## Plasmodium falciparum PF3D7_0114000 (Exported protein family 1)

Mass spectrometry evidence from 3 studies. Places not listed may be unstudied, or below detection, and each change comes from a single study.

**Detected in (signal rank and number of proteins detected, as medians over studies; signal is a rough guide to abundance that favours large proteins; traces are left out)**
- gametocytes  rank 240 of 4300 (1 study)
- cultured cells  rank 540 of 4100 (1 study)
- stage V gametocytes  rank 600 of 2300 (1 study)

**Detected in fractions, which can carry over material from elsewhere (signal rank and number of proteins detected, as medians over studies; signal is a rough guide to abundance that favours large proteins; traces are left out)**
- gametocytes, 45-60% sucrose fraction  rank 320 of 1700 (1 study)
- gametocytes, 25-35% sucrose fraction  rank 370 of 1600 (1 study)
- gametocytes, 35-45% sucrose fraction  rank 390 of 1700 (1 study)

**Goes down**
- GD1 knockout vs wild type, day 3 — Plasmodium falciparum gametocytes in cultured human red blood cells — 1.6× (n=5)